## Glycine max LOC100807416 – Histidine kinase/HSP90-like ATPase domain-containing protein

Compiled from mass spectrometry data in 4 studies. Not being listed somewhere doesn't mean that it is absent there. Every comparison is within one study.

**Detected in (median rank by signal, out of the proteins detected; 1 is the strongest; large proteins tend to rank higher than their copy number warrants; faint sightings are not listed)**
• root [#16 of 5500 (1 study)]
• alternative protein food [#110 of 4300 (1 study)]
• seed [#140 of 3500 (1 study)]
• leaf [#870 of 1800 (1 study)]